## Proteins of saffron crocus (Crocus sativus) flowers across developmental stages (rows 1–281 of 1690)

Saffron is made from the dried stigmas of Crocus sativus. Its colour, taste and aroma come from apocarotenoids such as crocin, picrocrocin and safranal, which arise when carotenoids are cleaved and then modified. Flower material from several developmental stages was analysed together here. Because the saffron genome is poorly annotated, proteins were identified by matching to sequences from related monocots such as date palm, asparagus and orchids, so many names are those of homologues.

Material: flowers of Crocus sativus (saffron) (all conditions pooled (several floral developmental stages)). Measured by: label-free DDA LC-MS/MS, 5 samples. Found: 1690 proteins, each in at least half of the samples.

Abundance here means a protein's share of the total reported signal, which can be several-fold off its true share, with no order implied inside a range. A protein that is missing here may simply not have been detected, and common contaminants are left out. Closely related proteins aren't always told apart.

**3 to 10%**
symbol	name	organism
A4U43_C02F1910	Actin	Asparagus officinalis
LTP2	Non-specific lipid-transfer protein	Crocus sativus

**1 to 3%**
gene	protein	matched species
A4U43_C02F1740	Histone H2B	Asparagus officinalis
A4U43_C05F3560	Uncharacterized protein	Asparagus officinalis
atp1	ATP synthase subunit alpha	Iris missouriensis
ATPB	ATP synthase subunit beta, mitochondrial	Oryza sativa
EF1	Elongation factor 1-alpha	Dendrobium catenatum
ENO1	Enolase	Oryza sativa
LOC103699110	Glyceraldehyde-3-phosphate dehydrogenase	Phoenix dactylifera
LTP1	Non-specific lipid-transfer protein	Crocus sativus
MA16_Dca000460	Histone H4	Dendrobium catenatum
MA16_Dca002800	Histone H2A	Dendrobium catenatum
SAHH1	Adenosylhomocysteinase 1	Arabidopsis thaliana

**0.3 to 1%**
gene	protein name	matched species
A3RG91	Plasma membrane ATPase	Lilium longiflorum
A4U43_C01F11620	Heat shock 70 kDa protein, mitochondrial	Asparagus officinalis
A4U43_C01F23620	ATP-dependent RNA helicase	Asparagus officinalis
A4U43_C01F8240	Malate dehydrogenase	Asparagus officinalis
A4U43_C02F15830	Serine hydroxymethyltransferase	Asparagus officinalis
A4U43_C03F10200	40S ribosomal protein S6	Asparagus officinalis
A4U43_C03F12300	Tr-type G domain-containing protein	Asparagus officinalis
A4U43_C03F13420	40S ribosomal protein SA	Asparagus officinalis
A4U43_C05F16880	5-methyltetrahydropteroyltriglutamate--homocysteine S-methyltransferase	Asparagus officinalis
A4U43_C05F210	V-type proton ATPase catalytic subunit A	Asparagus officinalis
A4U43_C07F12610	ATP citrate synthase	Asparagus officinalis
A4U43_C07F19410	Chaperonin CPN60-2, mitochondrial	Asparagus officinalis
A4U43_C07F35710	14-3-3 domain-containing protein	Asparagus officinalis
A4U43_C10F18060	60S ribosomal protein L3	Asparagus officinalis
AAC3	ADP/ATP translocase	Dendrobium catenatum
BIP5	Luminal-binding protein 5	Dendrobium catenatum
CAM1-1	Calmodulin-1	Oryza sativa
CAT2	Catalase	Dendrobium catenatum
CRT1	Calreticulin	Dendrobium catenatum
CYP19-4	Peptidyl-prolyl cis-trans isomerase	Dendrobium catenatum
EF-1-alpha1	Elongation factor 1-alpha	Lilium longiflorum
GAPC2	Glyceraldehyde-3-phosphate dehydrogenase	Dendrobium catenatum
HSP81-2	Heat shock protein 81-2	Oryza sativa
LOC103704256	Tubulin alpha chain	Phoenix dactylifera
LOC103704350	Histone H3	Phoenix dactylifera
LOC103707006	Cell division cycle protein 48 homolog	Phoenix dactylifera
LOC103707081	Plasma membrane ATPase	Phoenix dactylifera
LOC103708793	GTP-binding nuclear protein	Phoenix dactylifera
LOC103712223	60S ribosomal protein L23	Phoenix dactylifera
LOC103713177	Phosphoglycerate kinase	Phoenix dactylifera
LOC103720995	RuBisCO large subunit-binding protein subunit beta, chloroplastic	Phoenix dactylifera
LOC103721584	Ubiquitin-40S ribosomal protein S27a	Phoenix dactylifera
LOC120107693	Fructose-bisphosphate aldolase	Phoenix dactylifera
P12863	Triosephosphate isomerase, cytosolic	Zea mays
PDIL2-2	Protein disulfide isomerase-like 2-2	Oryza sativa
Q5EF31	Profilin	Crocus sativus
Q84KR8	L-ascorbate peroxidase	Crocus sativus
RPL12	60S ribosomal protein L12	Dendrobium catenatum
RPS13	40S ribosomal protein S13	Dendrobium catenatum
SAM1	S-adenosylmethionine synthase	Gladiolus grandiflorus
TUBB8	Tubulin beta-8 chain	Arabidopsis thaliana
UGD4	UDP-glucose 6-dehydrogenase	Dendrobium catenatum
VHA-B2	V-type proton ATPase subunit B2	Arabidopsis thaliana

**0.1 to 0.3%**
symbol	protein	matched species
A0A1Z1EGE6	Peptidyl-prolyl cis-trans isomerase	Lilium leichtlinii
A0A2U8XEB8	Aldehyde dehydrogenase 11	Crocus sativus
A0A2U8XFS2	Succinate-semialdehyde dehydrogenase	Crocus sativus
A0A343AXU3	Glycosyltransferase	Crocus sativus
A4U43_C01F2830	RRM domain-containing protein	Asparagus officinalis
A4U43_C01F28330	Fructose-bisphosphate aldolase	Asparagus officinalis
A4U43_C01F32860	T-complex protein 1 subunit gamma	Asparagus officinalis
A4U43_C01F35750	Acetyl-CoA C-acetyltransferase	Asparagus officinalis
A4U43_C01F4530	Glutaredoxin-dependent peroxiredoxin	Asparagus officinalis
A4U43_C01F6960	RuBisCO large subunit-binding protein subunit alpha	Asparagus officinalis
A4U43_C01F760	AAA+ ATPase domain-containing protein	Asparagus officinalis
A4U43_C01F7720	60S ribosomal protein L18a	Asparagus officinalis
A4U43_C01F7940	Ribosomal protein L14e domain-containing protein	Asparagus officinalis
A4U43_C01F9470	Pyruvate kinase	Asparagus officinalis
A4U43_C02F14720	transaldolase	Asparagus officinalis
A4U43_C02F5250	oxoglutarate dehydrogenase (succinyl-transferring)	Asparagus officinalis
A4U43_C02F7550	inorganic diphosphatase	Asparagus officinalis
A4U43_C02F8130	40S ribosomal protein S25	Asparagus officinalis
A4U43_C03F16210	Actin	Asparagus officinalis
A4U43_C03F16920	60S ribosomal protein L34	Asparagus officinalis
A4U43_C03F30040	Uncharacterized protein	Asparagus officinalis
A4U43_C03F5750	60S ribosomal protein L4 C-terminal domain-containing protein	Asparagus officinalis
A4U43_C04F11650	Ribosomal protein S10 domain-containing protein	Asparagus officinalis
A4U43_C04F1180	Succinate--CoA ligase	Asparagus officinalis
A4U43_C04F15430	Uncharacterized protein	Asparagus officinalis
A4U43_C04F27000	Carbohydrate kinase PfkB domain-containing protein	Asparagus officinalis
A4U43_C04F50	Cysteine synthase	Asparagus officinalis
A4U43_C04F5120	Glyceraldehyde 3-phosphate dehydrogenase NAD(P) binding domain-containing protein	Asparagus officinalis
A4U43_C04F5130	Stromal 70 kDa heat shock-related protein, chloroplastic	Asparagus officinalis
A4U43_C04F7790	Uncharacterized protein	Asparagus officinalis
A4U43_C04F8030	Histidine kinase/HSP90-like ATPase domain-containing protein	Asparagus officinalis
A4U43_C04F9870	6-phosphogluconate dehydrogenase, decarboxylating	Asparagus officinalis
A4U43_C05F1230	GST N-terminal domain-containing protein	Asparagus officinalis
A4U43_C05F21100	Ribosomal protein L7Ae/L30e/S12e/Gadd45 domain-containing protein	Asparagus officinalis
A4U43_C05F28270	Isocitrate dehydrogenase	Asparagus officinalis
A4U43_C05F33420	Plasma membrane ATPase	Asparagus officinalis
A4U43_C05F3570	Uncharacterized protein	Asparagus officinalis
A4U43_C05F960	CCT-beta	Asparagus officinalis
A4U43_C06F1810	Biotin carboxylase	Asparagus officinalis
A4U43_C06F3510	Sucrose synthase	Asparagus officinalis
A4U43_C06F5490	phosphoglucomutase (alpha-D-glucose-1,6-bisphosphate-dependent)	Asparagus officinalis
A4U43_C07F11480	Dihydrolipoyl dehydrogenase	Asparagus officinalis
A4U43_C07F20080	60S ribosomal protein L21	Asparagus officinalis
A4U43_C07F25130	UDP-arabinopyranose mutase	Asparagus officinalis
A4U43_C07F2690	30S ribosomal protein S8, chloroplastic	Asparagus officinalis
A4U43_C07F27870	Ribosomal protein L2 C-terminal domain-containing protein	Asparagus officinalis
A4U43_C07F28350	phosphopyruvate hydratase	Asparagus officinalis
A4U43_C07F2910	Ribosomal protein L29	Asparagus officinalis
A4U43_C07F33400	5-methyltetrahydropteroyltriglutamate--homocysteine S-methyltransferase	Asparagus officinalis
A4U43_C07F4390	Clathrin heavy chain	Asparagus officinalis
A4U43_C07F7410	Protein kinase domain-containing protein	Asparagus officinalis
A4U43_C07F9910	40S ribosomal protein S4	Asparagus officinalis
A4U43_C09F12150	adenosylhomocysteinase	Asparagus officinalis
A4U43_C09F14390	Pyruvate dehydrogenase E1 component subunit beta	Asparagus officinalis
A4U43_C09F16000	30S ribosomal protein S7, chloroplastic	Asparagus officinalis
A4U43_C10F13770	Acetyltransferase component of pyruvate dehydrogenase complex	Asparagus officinalis
A4U43_C10F17530	Fructose-bisphosphate aldolase	Asparagus officinalis
A4U43_C10F17750	Ribosomal protein L23/L25 N-terminal domain-containing protein	Asparagus officinalis
A4U43_C10F4690	60S ribosomal protein L7a	Asparagus officinalis
A4U43_C10F6490	Nucleoside diphosphate kinase	Asparagus officinalis
AAC1	ADP,ATP carrier protein 1, mitochondrial	Arabidopsis thaliana
ADK2	Adenosine kinase	Dendrobium catenatum
ALDH10A	Aldehyde dehydrogenase	Crocus sativus
ALDH2B4	Aldehyde dehydrogenase 2B4	Crocus sativus
APX1	L-ascorbate peroxidase 1, cytosolic	Arabidopsis thaliana
atp1	ATP synthase subunit alpha	Phoenix dactylifera
BFJ63_vAg8566	Actin	Fusarium oxysporum f. sp. narcissi
CYTC-2	Cytochrome c-2	Arabidopsis thaliana
ELF5A-1	Eukaryotic translation initiation factor 5A-1	Arabidopsis thaliana
ENO1	Enolase 1	Zea mays
FBA	Fructose-bisphosphate aldolase	Dendrobium catenatum
FRK2	Fructokinase-2	Dendrobium catenatum
GAPC1	Glyceraldehyde-3-phosphate dehydrogenase GAPC1, cytosolic	Arabidopsis thaliana
GDH1	Glutamate dehydrogenase	Dendrobium catenatum
HIS2A	Histone H2A	Dendrobium catenatum
histone	Histone H2A	Lilium davidii
HSP70	Heat shock cognate 70 kDa protein	Dendrobium catenatum
HSP70-2	Heat shock 70 kDa protein 2	Arabidopsis thaliana
HSP70-3	Heat shock 70 kDa protein 3	Arabidopsis thaliana
I7CZ88	Actin 2	Narcissus tazetta
LECCVA1	Mannose-specific lectin 1	Crocus sativus
LOC103696345	heat shock protein 81-1	Phoenix dactylifera
LOC103696702	lactoylglutathione lyase	Phoenix dactylifera
LOC103696739	40S ribosomal protein S11-like	Phoenix dactylifera
LOC103696913	Serine hydroxymethyltransferase	Phoenix dactylifera
LOC103698689	5-methyltetrahydropteroyltriglutamate--homocysteine S-methyltransferase	Phoenix dactylifera
LOC103700782	40S ribosomal protein S16-like	Phoenix dactylifera
LOC103701206	inorganic diphosphatase	Phoenix dactylifera
LOC103702605	Proteasome subunit alpha type	Phoenix dactylifera
LOC103703454	Guanosine nucleotide diphosphate dissociation inhibitor	Phoenix dactylifera
LOC103703821	Aconitate hydratase	Phoenix dactylifera
LOC103704461	UDP-glucose 6-dehydrogenase	Phoenix dactylifera
LOC103704482	60S ribosomal protein L13a-4-like	Phoenix dactylifera
LOC103704516	60S ribosomal protein L4	Phoenix dactylifera
LOC103705046	10 kDa chaperonin, mitochondrial-like	Phoenix dactylifera
LOC103705911	phosphoglycerate mutase (2,3-diphosphoglycerate-independent)	Phoenix dactylifera
LOC103708147	26S proteasome regulatory subunit S10B homolog B-like	Phoenix dactylifera
LOC103708443	Malate dehydrogenase	Phoenix dactylifera
LOC103708634	Trifunctional UDP-glucose 4,6-dehydratase/UDP-4-keto-6-deoxy-D-glucose 3,5-epimerase/UDP-4-keto-L-rhamnose-reductase RHM1	Phoenix dactylifera
LOC103710000	Pyruvate dehydrogenase E1 component subunit alpha	Phoenix dactylifera
LOC103710574	Glutelin type-D 1-like	Phoenix dactylifera
LOC103710619	peptidylprolyl isomerase	Phoenix dactylifera
LOC103711524	40S ribosomal protein S23-like	Phoenix dactylifera
LOC103711552	Calreticulin	Phoenix dactylifera
LOC103712336	Glutaredoxin-dependent peroxiredoxin	Phoenix dactylifera
LOC103712362	Calnexin homolog	Phoenix dactylifera
LOC103713997	60S ribosomal protein L26-2-like	Phoenix dactylifera
LOC103714462	Fructose-bisphosphate aldolase	Phoenix dactylifera
LOC103715398	Monodehydroascorbate reductase 3, cytosolic	Phoenix dactylifera
LOC103716762	Proteasome subunit alpha type	Phoenix dactylifera
LOC103717737	3-ketoacyl-CoA thiolase 2, peroxisomal-like	Phoenix dactylifera
LOC103717980	UTP--glucose-1-phosphate uridylyltransferase	Phoenix dactylifera
LOC103718721	Malate dehydrogenase	Phoenix dactylifera
LOC103720615	Endoplasmin homolog	Phoenix dactylifera
LOC103721674	Importin subunit alpha	Phoenix dactylifera
LOC103722458	40S ribosomal protein S18	Phoenix dactylifera
LOC103723066	phosphoenolpyruvate carboxylase	Phoenix dactylifera
LOC103724326	Histone H2A	Phoenix dactylifera
LOC108511457	Ribosomal protein L19	Phoenix dactylifera
LOC120111690	40S ribosomal protein S3-3-like	Phoenix dactylifera
LOC120112508	D-3-phosphoglycerate dehydrogenase	Phoenix dactylifera
LOC120113313	Formate dehydrogenase, mitochondrial	Phoenix dactylifera
MA16_Dca008716	Arginase	Dendrobium catenatum
MA16_Dca011597	14-3-3-like protein	Dendrobium catenatum
MA16_Dca014468	RuBisCO large subunit-binding protein subunit alpha, chloroplastic	Dendrobium catenatum
MA16_Dca018723	60S ribosomal protein L13	Dendrobium catenatum
MA16_Dca025432	40S ribosomal protein S14	Dendrobium catenatum
METE	5-methyltetrahydropteroyltriglutamate--homocysteine S-methyltransferase	Dendrobium catenatum
MGS1	Pollen-specific protein C13	Dendrobium catenatum
NDPK3	Nucleoside diphosphate kinase III, chloroplastic/mitochondrial	Arabidopsis thaliana
Os07g0577700	Succinate--CoA ligase [ADP-forming] subunit alpha, mitochondrial	Oryza sativa
OsI_011536	Histone H3.3	Oryza sativa
Q2VU87	Putative heat shock protein	Iris tectorum
RPL11A	60S ribosomal protein L11-1	Dendrobium catenatum
RPL17	60S ribosomal protein L17	Dendrobium catenatum
RPL8A	Large ribosomal subunit protein uL2z	Arabidopsis thaliana
RPP2B	60S acidic ribosomal protein P2B	Dendrobium catenatum
RPS15	Small ribosomal subunit protein uS19	Oryza sativa
RPS17C	40S ribosomal protein S17-3	Dendrobium catenatum
RPS4D	Small ribosomal subunit protein eS4x	Arabidopsis thaliana
SAM1	S-adenosylmethionine synthase	Dendrobium catenatum
SDH1	Succinate dehydrogenase [ubiquinone] flavoprotein subunit, mitochondrial	Dendrobium catenatum
SuSy	Sucrose synthase	Gladiolus hybrid
TUBA	Tubulin alpha chain	Dendrobium catenatum
TUBB3	Tubulin beta-3 chain	Oryza sativa

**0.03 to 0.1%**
gene name	protein name	organism
A0A2U8XEJ8	Glycosyltransferase	Crocus sativus
A0A2U8XEY2	aldehyde dehydrogenase (NAD(+))	Crocus sativus
A4U43_C02F15540	adenosylhomocysteinase	Asparagus officinalis
A4U43_C02F1560	Citrate synthase	Asparagus officinalis
A4U43_C02F20490	T-complex protein 1 subunit zeta	Asparagus officinalis
A4U43_C02F21480	Ribosomal protein L18e/L15P domain-containing protein	Asparagus officinalis
A4U43_C02F8820	Pyruvate kinase	Asparagus officinalis
A4U43_C03F15460	14-3-3 domain-containing protein	Asparagus officinalis
A4U43_C03F260	malate dehydrogenase	Asparagus officinalis
A4U43_C03F590	AAA+ ATPase domain-containing protein	Asparagus officinalis
A4U43_C04F20540	Ribosomal protein L32e	Asparagus officinalis
A4U43_C05F19790	60S ribosomal protein L27	Asparagus officinalis
A4U43_C05F20130	Malate dehydrogenase	Asparagus officinalis
A4U43_C05F7040	Ribosomal protein L6 N-terminal domain-containing protein	Asparagus officinalis
A4U43_C06F5460	Nascent polypeptide-associated complex subunit beta	Asparagus officinalis
A4U43_C06F7900	Ig-like domain-containing protein	Asparagus officinalis
A4U43_C07F29530	Histidine kinase/HSP90-like ATPase domain-containing protein	Asparagus officinalis
A4U43_C07F36670	Sucrose synthase	Asparagus officinalis
A4U43_C07F37520	Tubulin alpha chain	Asparagus officinalis
A4U43_C09F15430	Ribonuclease	Asparagus officinalis
A4U43_C10F1230	transketolase	Asparagus officinalis
AAC3	ADP,ATP carrier protein 3, mitochondrial	Arabidopsis thaliana
ALDH6B2	methylmalonate-semialdehyde dehydrogenase (CoA acylating)	Crocus sativus
APX1	L-ascorbate peroxidase	Dendrobium catenatum
At1g75280	Isoflavone reductase homolog P3	Arabidopsis thaliana
atp4	ATP synthase protein MI25	Phoenix dactylifera
BIP3	Heat shock 70 kDa protein BIP3	Arabidopsis thaliana
CAT	Catalase	Lilium regale
CCT1	T-complex protein 1 subunit eta	Dendrobium catenatum
CPN60II	Chaperonin CPN60-2, mitochondrial	Zea mays
DCR	BAHD acyltransferase DCR	Dendrobium catenatum
FBA1	Fructose-bisphosphate aldolase 1, cytoplasmic	Oryza sativa
LOC103698186	5-methyltetrahydropteroyltriglutamate--homocysteine S-methyltransferase	Phoenix dactylifera
LOC103698529	Peptidyl-prolyl cis-trans isomerase	Phoenix dactylifera
LOC103701878	18.1 kDa class I heat shock protein-like	Phoenix dactylifera
LOC103702013	40S ribosomal protein S30	Phoenix dactylifera
LOC103704353	S-adenosylmethionine synthase	Phoenix dactylifera
LOC103705307	Mitochondrial outer membrane protein porin 5-like	Phoenix dactylifera
LOC103705967	26S proteasome regulatory subunit 6B homolog	Phoenix dactylifera
LOC103706083	Guanosine nucleotide diphosphate dissociation inhibitor	Phoenix dactylifera
LOC103706662	40S ribosomal protein S26	Phoenix dactylifera
LOC103706950	60S ribosomal protein L18a	Phoenix dactylifera
LOC103707102	D-3-phosphoglycerate dehydrogenase	Phoenix dactylifera
LOC103710407	26S proteasome regulatory subunit 6A homolog	Phoenix dactylifera
LOC103710432	Leucine aminopeptidase 2, chloroplastic-like	Phoenix dactylifera
LOC103711644	T-complex protein 1 subunit alpha	Phoenix dactylifera
LOC103713489	V-type proton ATPase subunit E-like	Phoenix dactylifera
LOC103714348	Profilin	Phoenix dactylifera
LOC103715029	60S ribosomal protein L5-like	Phoenix dactylifera
LOC103717372	CCT-theta	Phoenix dactylifera
LOC103718182	40S ribosomal protein S19-2-like	Phoenix dactylifera
LOC103721738	Serine hydroxymethyltransferase	Phoenix dactylifera
LOC103722395	Ferritin	Phoenix dactylifera
LOC103722970	Proteasome subunit alpha type	Phoenix dactylifera
LOC103723020	UDP-glucuronate decarboxylase	Phoenix dactylifera
LOC120110207	UDP-glucuronate decarboxylase	Phoenix dactylifera
MA16_Dca000559	Phosphoserine aminotransferase	Dendrobium catenatum
MA16_Dca004050	Pyruvate dehydrogenase E1 component subunit beta	Dendrobium catenatum
MA16_Dca007266	Profilin	Dendrobium catenatum
MA16_Dca020397	Phosphoglycerate kinase	Dendrobium catenatum
MA16_Dca026986	Alcohol dehydrogenase	Dendrobium catenatum
Os09g0277800	Enoyl-[acyl-carrier-protein] reductase [NADH] 2, chloroplastic	Oryza sativa
PAA1	Proteasome subunit alpha type	Dendrobium catenatum
PAD1	Proteasome subunit alpha type	Dendrobium catenatum
PR10	Pathogenesis-related protein 10	Crocus sativus
RPL10A	Large ribosomal subunit protein uL1	Oryza sativa
RPL22B	60S ribosomal protein L22-2	Dendrobium catenatum
RPL5A	Large ribosomal subunit protein uL18z	Oryza sativa
RPL7D	Large ribosomal subunit protein uL30w	Arabidopsis thaliana
RPL8	60S ribosomal protein L8	Dendrobium catenatum
RPS27B	Small ribosomal subunit protein eS27y	Arabidopsis thaliana
RPS3A	40S ribosomal protein S3a	Dendrobium catenatum
RPS8B	Small ribosomal subunit protein eS8y	Arabidopsis thaliana
RPS9C	30S ribosomal protein S4, chloroplastic	Dendrobium catenatum
UGT85U2	Glycosyltransferase	Crocus sativus
VAR3	Zinc finger protein VAR3, chloroplastic	Dendrobium catenatum
VATE	V-type proton ATPase subunit E	Dendrobium catenatum
X2G9K3	Glucose-1-phosphate adenylyltransferase	Gladiolus hybrid
XYLA	Xylose isomerase	Dendrobium catenatum
ZDS	Zeta-carotene desaturase	Crocus sativus

Non-specific lipid-transfer proteins lead the list, followed by actin, glycolytic enzymes such as glyceraldehyde-3-phosphate dehydrogenase and enolase, and core histones, a pattern typical of growing plant tissue. Mitochondrial ATP synthase subunits rank highly, while the chloroplast RuBisCO large subunit-binding protein sits lower, as expected for largely non-photosynthetic floral organs. Gene labels often come from other species because identification relied on homologous sequences.